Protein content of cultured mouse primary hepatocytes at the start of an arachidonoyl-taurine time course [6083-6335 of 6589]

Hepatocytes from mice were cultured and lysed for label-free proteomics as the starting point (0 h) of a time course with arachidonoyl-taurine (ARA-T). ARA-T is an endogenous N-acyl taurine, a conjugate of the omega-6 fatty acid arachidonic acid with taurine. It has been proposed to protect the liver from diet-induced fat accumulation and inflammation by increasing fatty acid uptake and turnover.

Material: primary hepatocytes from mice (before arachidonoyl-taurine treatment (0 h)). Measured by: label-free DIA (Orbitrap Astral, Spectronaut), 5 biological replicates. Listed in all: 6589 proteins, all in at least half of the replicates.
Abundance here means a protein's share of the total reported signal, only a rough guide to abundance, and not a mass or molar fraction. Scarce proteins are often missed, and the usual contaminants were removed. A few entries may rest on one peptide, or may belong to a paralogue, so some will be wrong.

rank,gene,protein_id,description,abundance (ppm)
6083,Tut7,Q5BLK4,Terminal uridylyltransferase 7,1.8
6084,Rhoq,Q8R527,Rho-related GTP-binding protein RhoQ,1.8
6085,Med7,Q9CZB6,Mediator of RNA polymerase II transcription subunit 7,1.8
6086,Brap,Q99MP8,BRCA1-associated protein,1.8
6087,Clca3a1,Q9QX15,Calcium-activated chloride channel regulator 3A-1,1.8
6088,Tmem134,Q8R0J4,Transmembrane protein 134,1.8
6089,Lpcat2,Q8BYI6,Lysophosphatidylcholine acyltransferase 2,1.8
6090,Irs1,P35569,Insulin receptor substrate 1,1.8
6091,Aftph,Q80WT5,Aftiphilin,1.8
6092,Npr2,Q6VVW5,Atrial natriuretic peptide receptor 2,1.8
6093,Trub2,Q91WG3,"Pseudouridylate synthase TRUB2, mitochondrial",1.8
6094,Maz,P56671,Myc-associated zinc finger protein,1.8
6095,Commd9,Q8K2Q0,COMM domain-containing protein 9,1.8
6096,Terf2ip,Q91VL8,Telomeric repeat-binding factor 2-interacting protein 1,1.8
6097,Carmil1,Q6EDY6,F-actin-uncapping protein LRRC16A,1.8
6098,Arid4b,A2CG63,AT-rich interactive domain-containing protein 4B,1.8
6099,Fv1,P70213,Friend virus susceptibility protein 1,1.8
6100,Naa25,Q8BWZ3,"N-alpha-acetyltransferase 25, NatB auxiliary subunit",1.8
6101,Leng1,Q9DB98,Leukocyte receptor cluster member 1 homolog,1.8
6102,Ivns1abp,Q920Q8,Influenza virus NS1A-binding protein homolog,1.8
6103,Pkn2,Q8BWW9,Serine/threonine-protein kinase N2,1.8
6104,Rbks,Q8R1Q9,Ribokinase,1.8
6105,Oard1,Q8R5F3,ADP-ribose glycohydrolase OARD1,1.8
6106,Rps6ka3,P18654,Ribosomal protein S6 kinase alpha-3,1.8
6107,Sgk2,Q9QZS5,Serine/threonine-protein kinase Sgk2,1.8
6108,Fryl,F8VQ05,FRY like transcription coactivator,1.8
6109,Xpo4,Q9ESJ0,Exportin-4,1.8
6110,Tbc1d10b,Q8BHL3,TBC1 domain family member 10B,1.8
6111,Pih1d1,Q9CQJ2,PIH1 domain-containing protein 1,1.8
6112,Anapc4,Q91W96,Anaphase-promoting complex subunit 4,1.8
6113,Smlr1,J3QMJ4,Small leucine-rich protein 1,1.8
6114,Taf1,Q80UV9,Transcription initiation factor TFIID subunit 1,1.8
6115,Slc16a12,Q8BGC3,Monocarboxylate transporter 12,1.8
6116,Nsmce2,Q91VT1,E3 SUMO-protein ligase NSE2,1.8
6117,Stab1,Q8R4Y4,Stabilin-1,1.8
6118,Paox,Q8C0L6,Peroxisomal N(1)-acetyl-spermine/spermidine oxidase,1.8
6119,Dennd5b,A2RSQ0,DENN domain-containing protein 5B,1.8
6120,Tsc22d2,E9Q7M2,TSC22 domain family protein 2,1.8
6121,Tes,P47226,Testin,1.8
6122,Gzf1,Q4VBD9,GDNF-inducible zinc finger protein 1,1.8
6123,Fhl1,P97447,Four and a half LIM domains protein 1,1.8
6124,Slc25a26,Q5U680,Mitochondrial S-adenosylmethionine carrier protein,1.8
6125,Brpf1,B2RRD7,Peregrin,1.8
6126,Znrf2,Q71FD5,E3 ubiquitin-protein ligase ZNRF2,1.8
6127,Cmah,Q61419,Cytidine monophosphate-N-acetylneuraminic acid hydroxylase,1.8
6128,Dock1,Q8BUR4,Dedicator of cytokinesis protein 1,1.8
6129,Lancl2,Q9JJK2,LanC-like protein 2,1.8
6130,Atp11a,P98197,Phospholipid-transporting ATPase IH,1.8
6131,Btbd9,Q8C726,BTB/POZ domain-containing protein 9,1.8
6132,Mreg,Q6NVG5,Melanoregulin,1.8
6133,Alkbh3,Q8K1E6,Alpha-ketoglutarate-dependent dioxygenase alkB homolog 3,1.8
6134,Gucy1a1,Q9ERL9,Guanylate cyclase soluble subunit alpha-1,1.8
6135,Rnf14,Q9JI90,E3 ubiquitin-protein ligase RNF14,1.8
6136,Bok,O35425,Bcl-2-related ovarian killer protein,1.8
6137,Gja1,P23242,Gap junction alpha-1 protein,1.8
6138,Naa30,Q8CES0,N-alpha-acetyltransferase 30,1.8
6139,Fiz1,Q9WTJ4,Flt3-interacting zinc finger protein 1,1.8
6140,Kti12,Q9D1R2,Protein KTI12 homolog,1.7
6141,Map3k6,Q9WTR2,Mitogen-activated protein kinase kinase kinase 6,1.7
6142,Antxr2,Q6DFX2,Anthrax toxin receptor 2,1.7
6143,Lrrc8c,Q8R502,Volume-regulated anion channel subunit LRRC8C,1.7
6144,Cdk17,Q8K0D0,Cyclin-dependent kinase 17,1.7
6145,Ankrd17,Q99NH0,Ankyrin repeat domain-containing protein 17,1.7
6146,Med30,Q9CQI9,Mediator of RNA polymerase II transcription subunit 30,1.7
6147,H2-Aa,P01910,"H-2 class II histocompatibility antigen, A-K alpha chain",1.7
6148,Znf787,Q8BIF9,Zinc finger protein 787,1.7
6149,Thtpa,Q8JZL3,Thiamine-triphosphatase,1.7
6150,2310009B15Rik,A0A0A6YWI4,RIKEN cDNA 2310009B15 gene,1.7
6151,Daglb,Q91WC9,Diacylglycerol lipase-beta,1.7
6152,Lipo3,Q3UT41,Lipase,1.7
6153,Mapre2,Q8R001,Microtubule-associated protein RP/EB family member 2,1.7
6154,Git1,Q68FF6,ARF GTPase-activating protein GIT1,1.7
6155,Heatr5b,Q8C547,HEAT repeat-containing protein 5B,1.7
6156,Eml3,Q8VC03,Echinoderm microtubule-associated protein-like 3,1.7
6157,Parp2,O88554,Poly [ADP-ribose] polymerase 2,1.7
6158,P06344,P06344,"H-2 class II histocompatibility antigen, A-U beta chain",1.7
6159,Ptprb,B2RU80,Receptor-type tyrosine-protein phosphatase beta,1.7
6160,Extl3,Q9WVL6,Exostosin-like 3,1.7
6161,Smox,Q99K82,Spermine oxidase,1.7
6162,Nxt1,Q9QZV9,NTF2-related export protein 1,1.7
6163,Prdm2,A2A7B5,PR domain zinc finger protein 2,1.7
6164,Inhbc,P55104,Inhibin beta C chain,1.7
6165,Polr3d,Q91WD1,DNA-directed RNA polymerase III subunit RPC4,1.7
6166,Klkb1,P26262,Plasma kallikrein,1.7
6167,Pi4kb,Q8BKC8,Phosphatidylinositol 4-kinase beta,1.7
6168,Med13,Q5SWW4,Mediator of RNA polymerase II transcription subunit 13,1.7
6169,Rbms2,Q8VC70,"RNA-binding motif, single-stranded-interacting protein 2",1.7
6170,Znf143,O70230,Zinc finger protein 143,1.7
6171,Tnfrsf1a,P25118,Tumor necrosis factor receptor superfamily member 1A,1.7
6172,Pikfyve,Q9Z1T6,1-phosphatidylinositol 3-phosphate 5-kinase,1.7
6173,Atrn,Q9WU60,Attractin,1.7
6174,Btc,Q05928,Probetacellulin,1.7
6175,Mga,A2AWL7,MAX gene-associated protein,1.7
6176,Q3TEI4,Q3TEI4,Uncharacterized protein C15orf39 homolog,1.7
6177,Wbp4,Q61048,WW domain-binding protein 4,1.7
6178,Rps4l,Q3V1Z5,40S ribosomal protein S4,1.7
6179,Il16,O54824,Pro-interleukin-16,1.7
6180,Zfc3h1,B2RT41,"Zinc finger, C3H1-type containing",1.7
6181,Gucy1b1,O54865,Guanylate cyclase soluble subunit beta-1,1.7
6182,Itch,Q8C863,E3 ubiquitin-protein ligase Itchy,1.7
6183,Tasp1,Q8R1G1,Threonine aspartase 1,1.7
6184,Cebpzos,Q8BTE5,Protein CEBPZOS,1.7
6185,B4galt7,Q8R087,"Beta-1,4-galactosyltransferase 7",1.7
6186,Wwp2,Q9DBH0,NEDD4-like E3 ubiquitin-protein ligase WWP2,1.7
6187,Ikbkg,O88522,NF-kappa-B essential modulator,1.7
6188,Gpalpp1,Q69ZC8,GPALPP motifs-containing protein 1,1.7
6189,Usp24,B1AY13,Ubiquitin carboxyl-terminal hydrolase 24,1.7
6190,Met,P16056,Hepatocyte growth factor receptor,1.7
6191,Dgcr6,O35347,Protein DGCR6,1.7
6192,Notch1,Q01705,Neurogenic locus notch homolog protein 1,1.7
6193,Fermt3,Q8K1B8,Fermitin family homolog 3,1.7
6194,Dus3l,Q91XI1,tRNA-dihydrouridine(47) synthase [NAD(P)(+)]-like,1.7
6195,Paxip1,Q6NZQ4,PAX-interacting protein 1,1.7
6196,Crim1,Q9JLL0,Cysteine-rich motor neuron 1 protein,1.7
6197,Prune1,Q8BIW1,Exopolyphosphatase PRUNE1,1.7
6198,Tbc1d8b,A3KGB4,TBC1 domain family member 8B,1.7
6199,Gba2,Q69ZF3,Non-lysosomal glucosylceramidase,1.6
6200,Stxbp6,Q8R3T5,Syntaxin-binding protein 6,1.6
6201,Tmprss2,Q9JIQ8,Transmembrane protease serine 2,1.6
6202,Rngtt,O55236,mRNA-capping enzyme,1.6
6203,Mef2d,Q63943,Myocyte-specific enhancer factor 2D,1.6
6204,Wdr20,Q3UWE6,WD repeat-containing protein 20,1.6
6205,Krt20,Q9D312,"Keratin, type I cytoskeletal 20",1.6
6206,Spats2,Q8K1N4,Spermatogenesis-associated serine-rich protein 2,1.6
6207,Rsbn1,Q80T69,Lysine-specific demethylase 9,1.6
6208,Rab20,P35295,Ras-related protein Rab-20,1.6
6209,Acap2,Q6ZQK5,"Arf-GAP with coiled-coil, ANK repeat and PH domain-containing protein 2",1.6
6210,Tpbgl,Q8C013,Trophoblast glycoprotein-like,1.6
6211,Suds3,Q8BR65,Sin3 histone deacetylase corepressor complex component SDS3,1.6
6212,Atp2b2,Q9R0K7,Plasma membrane calcium-transporting ATPase 2,1.6
6213,Znf131,Q8K3J5,Zinc finger protein 131,1.6
6214,Gigyf1,Q99MR1,GRB10-interacting GYF protein 1,1.6
6215,Ap5b1,Q3TAP4,AP-5 complex subunit beta-1,1.6
6216,Ing3,Q8VEK6,Inhibitor of growth protein 3,1.6
6217,Epm2aip1,Q8VEH5,EPM2A-interacting protein 1,1.6
6218,Tafa2,Q7TPG7,Chemokine-like protein TAFA-2,1.6
6219,Kansl2,Q8BQR4,KAT8 regulatory NSL complex subunit 2,1.6
6220,Arhgef11,Q68FM7,Rho guanine nucleotide exchange factor 11,1.6
6221,Stn1,Q8K2X3,CST complex subunit STN1,1.6
6222,Pla2g12a,Q9EPR2,Group XIIA secretory phospholipase A2,1.6
6223,Pcgf6,Q99NA9,Polycomb group RING finger protein 6,1.6
6224,Rbsn,Q80Y56,Rabenosyn-5,1.6
6225,Pin1,Q9QUR7,Peptidyl-prolyl cis-trans isomerase NIMA-interacting 1,1.6
6226,Mup20,Q5FW60,Major urinary protein 20,1.6
6227,Slc40a1,Q9JHI9,Ferroportin,1.6
6228,Rbis,Q0VG62,Ribosomal biogenesis factor,1.6
6229,Ythdc2,B2RR83,3'-5' RNA helicase YTHDC2,1.6
6230,Plod2,Q9R0B9,"Procollagen-lysine,2-oxoglutarate 5-dioxygenase 2",1.6
6231,Cdc23,Q8BGZ4,Cell division cycle protein 23 homolog,1.6
6232,Nt5m,Q8VCE6,"5'(3')-deoxyribonucleotidase, mitochondrial",1.6
6233,Slfn5,Q8CBA2,Schlafen family member 5,1.6
6234,Tbk1,Q9WUN2,Serine/threonine-protein kinase TBK1,1.6
6235,Atp23,Q9CWQ3,Mitochondrial inner membrane protease ATP23 homolog,1.6
6236,Vezf1,Q5SXC4,Vascular endothelial zinc finger 1,1.6
6237,Tmem208,Q9CR96,Transmembrane protein 208,1.6
6238,Nus1,Q99LJ8,Dehydrodolichyl diphosphate synthase complex subunit Nus1,1.6
6239,Dhx34,Q9DBV3,Probable ATP-dependent RNA helicase DHX34,1.6
6240,Gtf2h4,O70422,General transcription factor IIH subunit 4,1.6
6241,Acot11,Q8VHQ9,Acyl-coenzyme A thioesterase 11,1.6
6242,Bcl9l,Q67FY2,B-cell CLL/lymphoma 9-like protein,1.6
6243,Ube2h,P62257,Ubiquitin-conjugating enzyme E2 H,1.6
6244,Gorab,Q8BRM2,RAB6-interacting golgin,1.6
6245,Xpo5,Q924C1,Exportin-5,1.6
6246,Traf4,Q61382,TNF receptor-associated factor 4,1.6
6247,Cxcl1,P12850,Growth-regulated alpha protein,1.6
6248,Nthl1,O35980,Endonuclease III-like protein 1,1.6
6249,Rilp,Q5ND29,Rab-interacting lysosomal protein,1.6
6250,Zc3h7b,F8VPP8,Zinc finger CCCH type containing 7B,1.6
6251,Prom1,O54990,Prominin-1,1.6
6252,Rfxank,Q9Z205,DNA-binding protein RFXANK,1.6
6253,Srpk2,O54781,SRSF protein kinase 2,1.6
6254,Mau2,Q9D2X5,MAU2 chromatid cohesion factor homolog,1.6
6255,Cdc42bpa,Q3UU96,Serine/threonine-protein kinase MRCK alpha,1.5
6256,Nprl3,Q8VIJ8,GATOR1 complex protein NPRL3,1.5
6257,Grb14,Q9JLM9,Growth factor receptor-bound protein 14,1.5
6258,Usp36,B1AQJ2,Ubiquitin carboxyl-terminal hydrolase 36,1.5
6259,Sipa1l1,Q8C0T5,Signal-induced proliferation-associated 1-like protein 1,1.5
6260,Krcc1,Q99JT5,Lysine-rich coiled-coil protein 1,1.5
6261,Ndufaf8,A2AMZ4,NADH dehydrogenase [ubiquinone] 1 alpha subcomplex assembly factor 8,1.5
6262,Gramd4,Q8CB44,GRAM domain-containing protein 4,1.5
6263,Tcf20,Q9EPQ8,Transcription factor 20,1.5
6264,Kmt2d,Q6PDK2,Histone-lysine N-methyltransferase 2D,1.5
6265,Rfc5,Q9D0F6,Replication factor C subunit 5,1.5
6266,Zbtb14,Q08376,Zinc finger and BTB domain-containing protein 14,1.5
6267,Epc1,Q8C9X6,Enhancer of polycomb homolog 1,1.5
6268,Twnk,Q8CIW5,Twinkle mtDNA helicase,1.5
6269,Szt2,A2A9C3,KICSTOR complex protein SZT2,1.5
6270,Zbtb44,Q8R0A2,Zinc finger and BTB domain-containing protein 44,1.5
6271,Ifit2,Q64112,Interferon-induced protein with tetratricopeptide repeats 2,1.5
6272,Ate1,Q9Z2A5,Arginyl-tRNA--protein transferase 1,1.5
6273,Gnl1,P36916,Guanine nucleotide-binding protein-like 1,1.5
6274,Ext1,P97464,Exostosin-1,1.5
6275,Prr16,A3KMN5,Protein Largen,1.5
6276,Cd48,P18181,CD48 antigen,1.5
6277,Zbtb9,Q8CDC7,Zinc finger and BTB domain-containing protein 9,1.5
6278,Trim26,Q99PN3,Tripartite motif-containing protein 26,1.5
6279,Tanc1,Q0VGY8,Protein TANC1,1.5
6280,Msh2,P43247,DNA mismatch repair protein Msh2,1.5
6281,Rabep2,Q91WG2,Rab GTPase-binding effector protein 2,1.5
6282,Cab39l,Q9DB16,Calcium-binding protein 39-like,1.5
6283,Casd1,Q7TN73,N-acetylneuraminate (7)9-O-acetyltransferase,1.5
6284,Rxra,P28700,Retinoic acid receptor RXR-alpha,1.5
6285,Bcl10,Q9Z0H7,B-cell lymphoma/leukemia 10,1.5
6286,Nubp1,Q9R060,Cytosolic Fe-S cluster assembly factor NUBP1,1.5
6287,Elp3,Q9CZX0,Elongator complex protein 3,1.5
6288,Ttc32,Q9DAC7,Tetratricopeptide repeat protein 32,1.5
6289,Eif1ax,Q8BMJ3,"Eukaryotic translation initiation factor 1A, X-chromosomal",1.5
6290,Deptor,Q570Y9,DEP domain-containing mTOR-interacting protein,1.5
6291,Bin2,D3Z6Q9,Bridging integrator 2,1.5
6292,Zbtb45,Q52KG4,Zinc finger and BTB domain-containing protein 45,1.5
6293,Arhgap31,A6X8Z5,Rho GTPase-activating protein 31,1.5
6294,Tex13d,A0A0G2JGA3,TEX13 family member D,1.5
6295,Crybb3,Q9JJU9,Beta-crystallin B3,1.5
6296,RtcA,Q9D7H3,RNA 3'-terminal phosphate cyclase,1.5
6297,Snrnp48,Q9D361,U11/U12 small nuclear ribonucleoprotein 48 kDa protein,1.5
6298,Ahdc1,Q6PAL7,Transcription factor Gibbin,1.5
6299,Trmt1,Q3TX08,tRNA (guanine(26)-N(2))-dimethyltransferase,1.5
6300,mt-Nd2,P03893,NADH-ubiquinone oxidoreductase chain 2,1.5
6301,Eogt,Q8BYW9,EGF domain-specific O-linked N-acetylglucosamine transferase,1.4
6302,Q8K039,Q8K039,Uncharacterized protein KIAA1143 homolog,1.4
6303,Apc,Q61315,Adenomatous polyposis coli protein,1.4
6304,Anapc1,P53995,Anaphase-promoting complex subunit 1,1.4
6305,Cxxc5,Q91WA4,CXXC-type zinc finger protein 5,1.4
6306,C1qb,P14106,Complement C1q subcomponent subunit B,1.4
6307,Gpcpd1,Q8C0L9,Glycerophosphocholine phosphodiesterase GPCPD1,1.4
6308,Arhgap35,Q91YM2,Rho GTPase-activating protein 35,1.4
6309,Arid4a,F8VPQ2,AT-rich interactive domain-containing protein 4A,1.4
6310,Trappc10,Q3TLI0,Trafficking protein particle complex subunit 10,1.4
6311,Coa8,Q9CQW7,Cytochrome c oxidase assembly factor 8,1.4
6312,Clk3,O35492,Dual specificity protein kinase CLK3,1.4
6313,Col14a1,Q80X19,Collagen alpha-1(XIV) chain,1.4
6314,Gse1,Q3U3C9,Genetic suppressor element 1,1.4
6315,Dnph1,Q80VJ3,5-hydroxymethyl-dUMP N-hydrolase,1.4
6316,Mettl14,Q3UIK4,N(6)-adenosine-methyltransferase non-catalytic subunit METTL14,1.4
6317,Soat1,Q61263,Sterol O-acyltransferase 1,1.4
6318,C9orf72,Q6DFW0,Guanine nucleotide exchange factor C9orf72 homolog,1.4
6319,Kxd1,Q80XH1,KxDL motif-containing protein 1,1.4
6320,Tbxas1,P36423,Thromboxane-A synthase,1.4
6321,Arhgef18,Q6P9R4,Rho guanine nucleotide exchange factor 18,1.4
6322,Zbtb40,Q6PCS8,Zinc finger and BTB domain containing 40,1.4
6323,Kalrn,A2CG49,Kalirin,1.4
6324,Nfx1,B1AY10,Transcriptional repressor NF-X1,1.4
6325,Tsnax,Q9QZE7,Translin-associated protein X,1.4
6326,Mplkip,Q9D011,M-phase-specific PLK1-interacting protein,1.4
6327,Cadm3,Q99N28,Cell adhesion molecule 3,1.4
6328,Znf574,Q8BY46,Zinc finger protein 574,1.4
6329,Ice2,Q3UZ18,Little elongation complex subunit 2,1.4
6330,Dynlt3,P56387,Dynein light chain Tctex-type 3,1.4
6331,Supt3,Q8BVY4,"SPT3, SAGA and STAGA complex component",1.4
6332,Lrp6,O88572,Low-density lipoprotein receptor-related protein 6,1.4
6333,Rab11fip5,Q8R361,Rab11 family-interacting protein 5,1.4
6334,Brd7,O88665,Bromodomain-containing protein 7,1.4
6335,Mon1b,Q8BMQ8,Vacuolar fusion protein MON1 homolog B,1.4